## PF3D7_1021900, PHAX domain-containing protein, putative in Plasmodium falciparum

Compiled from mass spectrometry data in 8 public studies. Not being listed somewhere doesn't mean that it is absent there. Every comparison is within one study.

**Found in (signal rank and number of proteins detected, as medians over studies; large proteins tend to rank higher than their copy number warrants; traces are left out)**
- gametocytes [rank 300 of 4300 (1 study)]
- cultured cells [rank 490 of 3800 (2 studies, 460 to 520)]
- asexual blood stage (Plasmodium falciparum with Homo sapiens) [rank 720 of 5900 (1 study)]
- stage V gametocytes [rank 1300 of 2300 (1 study)]
- cultured cells (Plasmodium falciparum with Homo sapiens) [rank 1400 of 2500 (1 study)]

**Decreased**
- GD1 knockout vs wild type, day 5 — Plasmodium falciparum gametocytes in cultured human red blood cells — 1.9× (n=5)

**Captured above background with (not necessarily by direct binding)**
- PF3D7_0306100-GFP pull-down vs control beads — GFP-trap pull-downs from nuclear extract of mixed-stage asexual Plasmodium falciparum 3D7 parasites — 2.6× (n=4)
- PF3D7_1451200-GFP pull-down vs control beads — GFP-trap pull-downs from nuclear extract of mixed-stage asexual Plasmodium falciparum 3D7 parasites — 2.1× (n=4)
- Md1-TurboID with biotin vs untagged wild type — streptavidin pull-downs from Plasmodium falciparum NF54 gametocytes — 8.2× (n=3)
- SPM3-BirA*-GFP pull-down vs parental control pull-down — streptavidin pull-downs from Plasmodium falciparum 3D7-iGP stage III gametocytes grown in human erythrocytes — 2× (n=3)